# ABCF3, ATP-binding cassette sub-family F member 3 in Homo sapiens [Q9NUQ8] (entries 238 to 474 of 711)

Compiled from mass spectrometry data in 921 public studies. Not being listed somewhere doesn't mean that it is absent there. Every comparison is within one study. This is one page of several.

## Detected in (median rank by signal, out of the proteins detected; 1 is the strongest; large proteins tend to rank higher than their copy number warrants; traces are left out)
* bronchial epithelial cells (Homo sapiens with Severe acute respiratory syndrome-related coronavirus) | rank 2100 of 5400 (1 study)
* SIG-M5 cells | rank 2200 of 5800 (1 study)
* MAST109 cells | rank 2700 of 8700 (1 study)
* peripheral blood mononuclear cells | rank 2200 of 6100 (4 studies, 2000 to 3000)
* kidney tubules | rank 2000 of 5000 (1 study)
* HFFF2 cells | rank 2400 of 6700 (1 study)
* gastric cancer cell lines | rank 2500 of 7500 (1 study)
* PANC-1 and stellate cell co-culture | rank 1300 of 2000 (1 study)
* lymphoma cell lines | rank 2800 of 9100 (1 study)
* HPNE cells | rank 2000 of 4900 (1 study)
* Mono-Mac-6 cells | rank 2200 of 6000 (1 study)
* U1 cells (Homo sapiens with Human immunodeficiency virus 1) | rank 2300 of 6400 (1 study)
* MDA-MB-468 cells | rank 2200 of 5600 (5 studies, 2100 to 2500)
* urothelial tumoroids | rank 1800 of 3800 (1 study)
* renal proximal tubular epithelial cells (Homo sapiens with BK polyomavirus) | rank 2500 of 7500 (1 study)
* oral squamous cell carcinoma | rank 2000 of 4600 (1 study)
* UPMM2 cells | rank 1600 of 3000 (1 study)
* SeAx cells | rank 1700 of 3500 (1 study)
* pancreatic neuroendocrine neoplasm | rank 2400 of 7000 (1 study)
* MV4-11 cells | rank 2400 of 6700 (5 studies, 1600 to 2600)
* melanoma | rank 2500 of 7300 (3 studies, 1700 to 3200)
* blood outgrowth endothelial cells | rank 2700 of 8300 (1 study)
* stratum corneum | rank 1700 of 3500 (1 study)
* WPMY-1 cells | rank 1600 of 3100 (1 study)
* PLB-985 cells | rank 2300 of 5900 (1 study)
* prefrontal cortex | rank 2700 of 8500 (1 study)
* hepatic stellate cells | rank 2400 of 6400 (1 study)
* pericytes (Homo sapiens with Severe acute respiratory syndrome coronavirus 2) | rank 2400 of 6500 (1 study)
* SK-N-BE(2) cells | rank 2400 of 6600 (2 studies, 1700 to 3000)
* H1792 cells | rank 1600 of 2900 (1 study)
* cultured adipocytes | rank 2300 of 6000 (1 study)
* SKOV3-IP1 cells | rank 2300 of 6300 (1 study)
* iPSC-derived microglia | rank 2400 of 6700 (2 studies, 2200 to 2600)
* NB1 cells | rank 2700 of 8300 (2 studies, 2500 to 2900)
* LX-2 cells | rank 2500 of 7300 (2 studies, 2500 to 2600)
* breast cell lines | rank 1400 of 2300 (1 study)
* dentate gyrus | rank 2100 of 4900 (1 study)
* giant cell tumor of bone cells | rank 2500 of 7000 (1 study)
* ME-1 cells | rank 2300 of 5800 (1 study)
* stem cell-derived cerebral organoids | rank 2200 of 5600 (1 study)
* A431 cells | rank 2700 of 7900 (3 studies, 1300 to 3300)
* A549 cells (Homo sapiens with Severe acute respiratory syndrome coronavirus 2) | rank 2300 of 6000 (2 studies, 1800 to 2900)
* microglia | rank 2500 of 7200 (1 study)
* CHP-212 cells | rank 1300 of 1900 (1 study)
* triple-negative breast cancer cells | rank 1400 of 2300 (1 study)
* iPSC-derived macrophages | rank 2200 of 5300 (3 studies, 2000 to 3500)
* cardiac endothelial cells | rank 2800 of 8400 (1 study)
* low-grade serous ovarian carcinoma cell lines | rank 2200 of 5500 (1 study)
* pericytes (Homo sapiens with Human immunodeficiency virus 1 with Severe acute respiratory syndrome coronavirus 2) | rank 2400 of 6500 (1 study)
* umbilical vein endothelial cells | rank 2300 of 5900 (3 studies, 1900 to 2700)
* HCC1937 cells | rank 1900 of 4100 (1 study)
* HEL92.1.7 cells | rank 2300 of 5800 (1 study)
* iPSC-derived cardiac cells | rank 2500 of 6800 (1 study)
* HaCaT cells (Homo sapiens with Human alphaherpesvirus 1) | rank 2300 of 5800 (1 study)
* UMRC-2 cells | rank 1500 of 2400 (1 study)
* 293T cells (Homo sapiens with Severe acute respiratory syndrome coronavirus 2) | rank 2600 of 7600 (1 study)
* THP-1 macrophages (Homo sapiens with Vaccinia virus) | rank 2600 of 7200 (1 study)
* Calu-3 cells | rank 2600 of 7400 (2 studies, 2200 to 3000)
* A375 cells | rank 2400 of 6000 (12 studies, middle half 2100 to 2700)
* JeKo-1 cells | rank 2300 of 5500 (1 study)
* PC-3 and PC-3M cells | rank 1600 of 2600 (1 study)
* kidney endothelial cells | rank 2800 of 8500 (1 study)
* QH cells | rank 1800 of 3500 (1 study)
* bone marrow mesenchymal stromal cells | rank 2300 of 5800 (1 study)
* soleus muscle | rank 1800 of 3600 (1 study)
* patient-derived tumoroids | rank 2500 of 6600 (1 study)
* D283 Med cells | rank 3000 of 9600 (1 study)
* THP-1 cells | rank 2400 of 5900 (12 studies, middle half 2200 to 2600)
* Caco-2 cells (Homo sapiens with Severe acute respiratory syndrome coronavirus 2) | rank 2200 of 5100 (4 studies, 2000 to 2300)
* NLF cells | rank 1800 of 3600 (1 study)
* H4 cells | rank 2200 of 5100 (1 study)
* lung endothelial cells | rank 2800 of 8500 (1 study)
* kidney cortex | rank 2400 of 6200 (1 study)
* SKM-1 cells | rank 2400 of 6000 (1 study)
* medulloblastoma | rank 2700 of 7700 (2 studies, 2000 to 3400)
* aortic endothelial cells | rank 2400 of 6100 (2 studies, 2100 to 2700)
* bronchial epithelial cells (Homo sapiens with Severe acute respiratory syndrome coronavirus 2) | rank 2300 of 5400 (1 study)
* trophoblast stem cells | rank 2200 of 5200 (2 studies, 2000 to 2500)
* A549 cells | rank 2500 of 6500 (22 studies, middle half 2100 to 2800)
* 293T cells | rank 2700 of 7600 (1 study)
* iPSC-derived neurons | rank 2600 of 6900 (5 studies, 1200 to 3500)
* HT-1080 cells | rank 2200 of 5000 (5 studies, 1800 to 2500)
* ovarian carcinoma | rank 2100 of 4400 (1 study)
* HFF-1 cells (Homo sapiens with Human betaherpesvirus 5) | rank 2200 of 5100 (1 study)
* brain endothelial cells | rank 2900 of 8500 (1 study)
* MDA-MB-415 cells | rank 2000 of 4000 (1 study)
* HFFF2 cells (Homo sapiens with Human betaherpesvirus 5) | rank 2600 of 6800 (1 study)
* Purkinje cells | rank 1800 of 3400 (1 study)
* skin tumor | rank 2500 of 6500 (1 study)
* Caco-2 cells | rank 2200 of 5200 (5 studies, 2100 to 3000)
* AC16 cells (Homo sapiens with Severe acute respiratory syndrome coronavirus 2) | rank 2100 of 4400 (1 study)
* IMR-32 cells | rank 1800 of 3200 (1 study)
* prostate tumor orthograft (Homo sapiens with Mus musculus) | rank 1700 of 3000 (1 study)
* liver endothelial cells | rank 2900 of 8400 (1 study)
* colon organoids | rank 2300 of 5400 (2 studies, 1300 to 3300)
* endothelial cells | rank 2100 of 4300 (1 study)
* lung microvascular endothelial cells | rank 2100 of 4600 (1 study)
* A2780 cells | rank 2700 of 7300 (3 studies, 2300 to 3000)
* MOLM-13 cells | rank 2400 of 5800 (3 studies, 2000 to 2500)
* CD4+CCR6+ T cells | rank 2200 of 5000 (1 study)
* SW620 cells | rank 2600 of 6700 (4 studies, 2200 to 3000)
* lung | rank 2700 of 7300 (4 studies, 1900 to 4000)
* skin fibroblasts | rank 2000 of 4100 (9 studies, middle half 1400 to 2600)
* SK-N-SH cells (Homo sapiens with Severe acute respiratory syndrome coronavirus 2) | rank 2100 of 4600 (1 study)
* intestine | rank 1600 of 2600 (1 study)
* cholangiocytes | rank 2700 of 7500 (1 study)
* A431/CCKBR cells | rank 1900 of 3500 (1 study)
* HFF-1 cells | rank 2300 of 5400 (3 studies, 1900 to 2600)
* pancreatic stroma | rank 2300 of 5300 (1 study)
* MCF10A cells | rank 2700 of 7200 (5 studies, 1600 to 3500)
* naive pluripotent stem cells | rank 2100 of 4300 (1 study)
* SEM cells | rank 2900 of 8100 (1 study)
* RS4;11 cells | rank 2400 of 5800 (1 study)
* HEK293 cells | rank 2700 of 7000 (31 studies, middle half 1900 to 3200)
* QBI-293 cells | rank 2700 of 7000 (1 study)
* hepatocyte spheroids | rank 1900 of 3700 (1 study)
* granulosa cells | rank 2300 of 5200 (2 studies)
* OCI-AML3 cells | rank 2300 of 5200 (2 studies, 2200 to 2400)
* colorectal cancer organoids | rank 2500 of 6300 (2 studies, 2000 to 3100)
* kidney | rank 2100 of 4500 (3 studies, 2000 to 3900)
* colon cancer cells | rank 2500 of 6100 (1 study)
* synovial fibroblasts | rank 2500 of 6000 (1 study)
* jejunal mucosa | rank 2600 of 6400 (1 study)
* SET-2 cells | rank 2500 of 5900 (1 study)
* DLD-1 cells | rank 2400 of 5600 (6 studies, 1900 to 2800)
* stem cell-derived islets | rank 2200 of 4700 (1 study)
* U937 cells | rank 2400 of 5800 (5 studies, 1500 to 2700)
* astrocytes | rank 2000 of 4000 (3 studies, 1600 to 3000)
* SW48 cells | rank 1900 of 3400 (1 study)
* monocyte-derived macrophages | rank 2400 of 5700 (4 studies, 2000 to 3400)
* 92-1 cells | rank 1800 of 2900 (1 study)
* H9 embryonic stem cells | rank 2200 of 4600 (1 study)
* pancreas | rank 2400 of 5400 (4 studies, 1800 to 2600)
* SU.86.86 cells | rank 2900 of 7900 (1 study)
* memory T cells | rank 2400 of 5500 (1 study)
* IGROV1 cells | rank 2400 of 5200 (1 study)
* T2 cells | rank 2300 of 4700 (1 study)
* MUTZ-3 cells | rank 2100 of 4200 (1 study)
* nasal epithelium ALI culture | rank 2200 of 4300 (1 study)
* ES-2 cells | rank 2300 of 4800 (1 study)
* HepG2 cells | rank 2800 of 7200 (15 studies, middle half 2600 to 3100)
* coronary artery smooth muscle cells | rank 2000 of 3600 (2 studies, 1900 to 2000)
* HFE145 cells | rank 1600 of 2400 (1 study)
* Jurkat cells | rank 2700 of 6800 (11 studies, middle half 2100 to 3100)
* AGS cells | rank 2400 of 5300 (3 studies, 2100 to 2400)
* BE(2)-C cells | rank 2900 of 7400 (1 study)
* HFF-1 cells (Homo sapiens with Monkeypox virus) | rank 1800 of 3000 (1 study)
* A549 cells (Homo sapiens with Influenza A virus) | rank 2800 of 7100 (4 studies, 2400 to 3600)
* HEK293T cells | rank 2600 of 6300 (28 studies, middle half 2200 to 3200)
* KCNR cells | rank 3100 of 8700 (1 study)
* valve interstitial cells | rank 2900 of 7600 (1 study)
* skeletal muscle | rank 2200 of 4400 (2 studies, 2000 to 2400)
* UPMD2 cells | rank 1900 of 3200 (1 study)
* aortic smooth muscle cells | rank 2400 of 5300 (1 study)
* HBEC3-KT cells | rank 2300 of 4600 (1 study)
* RPE1 cells | rank 1800 of 3000 (3 studies, 1800 to 1900)
* primary hepatocytes | rank 2400 of 5400 (2 studies, 2400 to 2500)
* Caki-2 cells | rank 1900 of 3300 (1 study)
* SW1710 cells | rank 1700 of 2500 (1 study)
* iPSC-derived retinal pigment epithelium | rank 2900 of 7600 (1 study)
* CHLA-266 cells | rank 1800 of 2700 (1 study)
* HAP1 cells | rank 2800 of 7100 (10 studies, middle half 2100 to 3100)
* nasal epithelium ALI culture (Homo sapiens with Severe acute respiratory syndrome coronavirus 2) | rank 2200 of 4300 (1 study)
* SK-N-BE(2)-C cells | rank 2300 of 4700 (1 study)
* SCC61 cells | rank 1900 of 3300 (1 study)
* THP-1 macrophages | rank 2500 of 5500 (6 studies, 2200 to 3600)
* synovial membrane | rank 2800 of 7000 (1 study)
* HUVEC-CS cells | rank 2600 of 5900 (1 study)
* Huh7 cells (Homo sapiens with Severe acute respiratory syndrome coronavirus 2) | rank 2600 of 5900 (2 studies, 2400 to 2800)
* jejunal enteroids | rank 2800 of 6700 (1 study)
* iPSC-derived dopaminergic neurons | rank 3200 of 8800 (1 study)
* endothelial colony forming cells | rank 3100 of 8300 (1 study)
* colon goblet cells | rank 2800 of 6800 (1 study)
* C-28/I2 cells | rank 2100 of 3800 (1 study)
* iPSC-derived neuronal cells | rank 3000 of 7600 (1 study)
* NCI-H2030 cells | rank 2600 of 5600 (2 studies, 2500 to 2600)
* coronary artery endothelial cells | rank 2400 of 4800 (2 studies, 2200 to 2600)
* BxPC-3 cells | rank 2000 of 3400 (2 studies)
* cancer cell lines | rank 2900 of 6900 (2 studies, 1600 to 4100)
* SK-MEL-239 cells | rank 2400 of 4700 (1 study)
* Caki-1 cells | rank 2000 of 3400 (1 study)
* left ventricle myocardium | rank 1800 of 2800 (1 study)
* Patu-T cells | rank 1800 of 2800 (1 study)
* Huh-7 Lunet cells | rank 1800 of 2700 (1 study)
* ChiPS4 cells | rank 2200 of 3900 (1 study)
* AsPC-1 cells | rank 2600 of 5300 (2 studies, 2400 to 2700)
* colorectal tumor | rank 3100 of 8000 (2 studies, 2800 to 3500)
* naive T cells | rank 2600 of 5400 (1 study)
* cultured breast cell line | rank 2900 of 6900 (1 study)
* hepatocytes | rank 2400 of 4600 (4 studies, 2100 to 3100)
* CD8+ CAR-T cells | rank 2800 of 6400 (1 study)
* HMC3 cells | rank 3200 of 8100 (2 studies, 2400 to 3900)
* adipocytes | rank 2100 of 3700 (2 studies, 1500 to 2800)
* pancreatic tumor | rank 3200 of 8200 (2 studies, 2700 to 3700)
* SK-OV-3 cells | rank 2400 of 4900 (2 studies, 2100 to 2800)
* AML cells | rank 2700 of 5700 (3 studies, 2600 to 3800)
* ML-2 cells | rank 2700 of 5800 (1 study)
* A549-ACE2 cells | rank 2700 of 5700 (3 studies, 1900 to 2900)
* SH-SY5Y cells | rank 3100 of 7500 (11 studies, middle half 2600 to 3600)
* myocardium | rank 2700 of 6000 (1 study)
* A549-ACE2 cells (Homo sapiens with Severe acute respiratory syndrome coronavirus 2) | rank 2700 of 5700 (3 studies, 1800 to 2900)
* T cells | rank 2400 of 4800 (4 studies, 2000 to 2900)
* germinal vesicle oocytes | rank 2700 of 6000 (1 study)
* cardiac fibroblasts | rank 2200 of 3900 (1 study)
* H460 cells | rank 2900 of 6500 (1 study)
* T-REx-293 cells | rank 3000 of 7100 (2 studies, 2800 to 3200)
* Flp-In T-REx 293 cells | rank 3200 of 8300 (1 study)
* tumor pericytes | rank 2700 of 5600 (1 study)
* left ventricle | rank 2700 of 5600 (4 studies, 2200 to 3000)
* pancreatic stellate cells | rank 2300 of 4200 (1 study)
* LS174T cells | rank 2500 of 4700 (2 studies, 1700 to 3300)
* LPS141 cells | rank 2900 of 6600 (1 study)
* A549 cells (Homo sapiens with Influenza B virus) | rank 2600 of 5300 (1 study)
* CD34+ hematopoietic stem/progenitor cells | rank 3000 of 7000 (1 study)
* bone marrow mesenchymal progenitor cells | rank 2100 of 3500 (1 study)
* mobilized peripheral blood CD34+ cells | rank 3300 of 8300 (1 study)
* EA.hy926 cells | rank 3200 of 7900 (2 studies, 2800 to 3700)
* leukemic stem/progenitor cells | rank 3200 of 7800 (1 study)
* SUM159PT cells | rank 2700 of 5600 (5 studies, 1400 to 3400)
* Panc 10.05 cells | rank 2700 of 5500 (1 study)
* cardiac microtissue | rank 2100 of 3300 (1 study)
* SW480 and SW620 cells | rank 2200 of 3700 (1 study)
* left atrium | rank 2700 of 5300 (1 study)
* LN-229 cells | rank 2000 of 2900 (1 study)
* CD4+ T cells | rank 3200 of 7700 (2 studies, 2000 to 4500)
* cartilage chondrocytes | rank 2100 of 3100 (1 study)
* brain | rank 2800 of 5700 (2 studies)
* bladder cancer cell lines | rank 2600 of 4900 (1 study)
* differentiated neural progenitor cells | rank 2900 of 5900 (1 study)
* SiHa cells (Homo sapiens with Human papillomavirus type 16) | rank 2300 of 3900 (1 study)
* cortical organoids | rank 2700 of 5400 (2 studies, 2300 to 3200)
* chronic lymphocytic leukemia cells | rank 2200 of 3400 (2 studies, 2100 to 2300)
* HEK293 Flp-In cells | rank 3400 of 8400 (1 study)
* A549-ACE2 cells (Homo sapiens with Severe acute respiratory syndrome-related coronavirus) | rank 2800 of 5700 (1 study)
* AMO-1 cells | rank 2400 of 3900 (2 studies, 1600 to 3200)
* OPM-2 cells | rank 3400 of 8100 (1 study)
* myoblasts | rank 2200 of 3400 (1 study)